Lipids of wild-type mouse testis (negative ion mode) [1-195 of 391]

Whole testis from adult male wild-type C57BL/6J mice was profiled by reversed-phase LC-MS/MS lipidomics in negative ion mode, with lipids annotated by the MS-DIAL 4 software.

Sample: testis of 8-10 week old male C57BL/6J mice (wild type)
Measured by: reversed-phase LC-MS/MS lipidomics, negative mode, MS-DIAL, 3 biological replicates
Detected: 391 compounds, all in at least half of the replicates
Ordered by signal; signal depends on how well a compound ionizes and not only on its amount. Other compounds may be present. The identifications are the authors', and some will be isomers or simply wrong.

1. SM 18:1;O2/16:0
2. PE 16:0_20:4
3. PC 16:0_20:4
4. PC 16:0_18:1
5. PI 16:0_16:0
6. PI 18:0_20:4
7. PC 16:0_22:5
8. PE O-16:0_22:6
9. PC 16:0_22:6
10. PE 18:0_20:4
11. PE O-16:0_22:5
12. PI 16:0_20:4
13. PE 16:0_22:6
14. FA 18:1
15. PE O-16:1/22:6
16. PE 16:0_22:5
17. Cer 18:1;O2/16:0
18. PC 16:0_20:3
19. PC 18:0_20:4
20. PE 18:1_20:4
21. PE O-16:1/22:5
22. PE O-16:1/18:1
23. PS 18:1_20:4
24. PG 16:0_16:0
25. Cer 18:1;O2/30:5
26. FA 18:2
27. PS 16:0_20:4
28. Cer 18:1;O2/24:1
29. PI 16:0_18:0
30. PC 16:0_18:2
31. PG 22:5_22:5
32. PE 18:1_22:5
33. PC 18:0_18:1
34. FA 22:5
35. LPC 16:0
36. PE 16:0_18:1
37. PI 16:0_22:6
38. PC O-16:0/18:1
39. PC 16:0_16:0
40. PG 22:5_22:6
41. PS 18:0_20:4
42. PG 16:0_18:1
43. PC O-16:0/22:6
44. PE O-16:1/20:4
45. PC O-16:0/22:5
46. PS 16:0_22:6
47. FA 20:4
48. PS 18:0_22:5
49. PC 18:2_20:2
50. PC 18:1_18:1
51. Cer 18:1;O2/24:0
52. PI 18:1_20:4
53. PS 16:0_18:1
54. CL 16:0_16:0_16:0_16:0
55. PC 18:0_20:3
56. PE 18:0_22:5
57. PC 18:1_20:4
58. PE O-16:1/22:4
59. HexCer 18:1;O2/16:0
60. PC 18:0_18:2
61. FA 22:6
62. PS 18:0_22:6
63. SM 18:1;O2/24:1
64. PC 16:0_16:1
65. PI 16:0_18:1
66. PC 18:0_22:5
67. PC 16:0_24:5
68. PE O-16:1_24:5
69. PI 18:0_22:6
70. PE O-16:0_22:4
71. PE 18:0_22:6
72. PI O-16:0/22:6
73. PG 22:6_22:6
74. PE 18:1_22:6
75. Cer 18:1;O2/32:5
76. SM 18:1;O2/24:0
77. PS 18:0_18:1
78. Cer 18:1;O2/22:0
79. LPE 16:0
80. LPE O-16:0
81. Cer 18:1;O2/28:4
82. LPC 18:0
83. PE O-18:2/18:2
84. Cer 18:1;O2/28:5
85. PE O-18:1/20:4
86. CL 16:0_16:0_16:0_18:3
87. PC O-16:0/16:0
88. PC 18:0_22:6
89. PE O-18:2/22:5
90. PC O-16:0/20:4
91. PE O-16:0/18:1
92. PC 18:1_22:5
93. FA 16:1
94. PC 16:0_24:4
95. PE O-18:1/22:5
96. PE O-16:1_24:4
97. PI O-16:0/20:4
98. Cer 18:1;O2/30:6
99. PC 18:1_18:2
100. PC 16:0_22:4
101. PE O-18:1/22:6
102. PE 18:1_18:1
103. PE 16:0_22:4
104. SM 18:0;O2/16:0
105. SHexCer 34:1;O2
106. PS 40:5
107. SM 36:1;O2
108. PI 18:0_22:5
109. CL 18:1_18:2_18:2_18:2
110. Cer 18:1;O2/18:0
111. PE 18:0_20:3
112. SM 18:1;O2/30:5
113. PE 18:0_18:1
114. PC O-16:0/16:1
115. PC O-16:0/24:5
116. PE O-18:0_20:4
117. PC O-16:1/22:6
118. FA 22:4
119. LPI 16:0
120. LPE O-16:1
121. PC 16:0_24:6
122. PC 16:0_18:0
123. PC 18:1_22:6
124. PI O-40:8
125. Cer 18:1;O2/23:0
126. FA 28:5
127. PC 18:1_20:2
128. LPE 18:0
129. PE O-18:2/22:6
130. PI 16:0_20:3
131. PE 18:1_18:2
132. Cer 18:0;O2/16:0
133. PE 16:0_18:2
134. PE O-18:2/18:1
135. HexCer 18:1;O2/24:0
136. PC O-16:1/22:5
137. PE 16:0_24:5
138. FA 24:5
139. DLCL 16:0_16:0
140. PI 18:0_20:3
141. LPE 18:1
142. CL 18:2_18:2_18:2_18:2
143. PE O-18:1/24:5
144. PE O-16:0_24:4
145. FA 20:3
146. CL 18:1_18:1_18:2_18:2
147. PC O-16:1/18:1
148. PS O-16:0/22:6
149. Cer 18:1;O2/32:6
150. PE 18:0_18:2
151. FA 20:1
152. CL 18:1_18:1_18:1_18:1
153. SM 38:1;O2
154. PS 18:1_18:1
155. Cer 18:1;O2/24:2
156. FA 30:5
157. LPC O-16:0
158. PS 20:4_20:4
159. PC 20:4_22:5
160. PC 20:4_20:4
161. PC O-16:0/22:4
162. CL 36:3_38:7
163. PE 18:1_20:3
164. LPI 18:0
165. CL 18:1_18:2_18:2_20:3
166. PI 18:0_18:1
167. PI 18:1_20:3
168. PC 17:0_20:4
169. PG 20:4_22:5
170. SM 18:1;O2/30:6
171. PE 16:0_20:3
172. PE O-16:0/16:0
173. PC 16:1_22:6
174. FA 20:5
175. PI 14:0_16:0
176. PE O-16:1_22:3
177. SM 18:1;O2/28:4
178. PE 18:0_22:4
179. PS 18:0_20:3
180. PS 16:0_20:3
181. HBMP 18:1_18:2_18:2
182. MGDG 16:0_16:0
183. LPC 18:1
184. PS 38:7
185. CL 16:0_16:0_16:0_18:0
186. PE O-14:1_18:1
187. PE O-14:0_22:6
188. PC 35:4
189. Cer 18:2;O2/16:0
190. CL 16:0_16:0_16:0_18:1
191. PS 18:1_22:6
192. LPE 20:4
193. PG 16:0_22:6
194. PC O-16:0/24:4
195. PS 40:7

Docosapentaenoate (22:5) is prominent in phosphatidylcholines and ether PE, as is typical of rodent testis. Ceramides and sphingomyelins with very-long polyenoic chains such as 30:5 and 28:4 are characteristic of spermatogenic cells.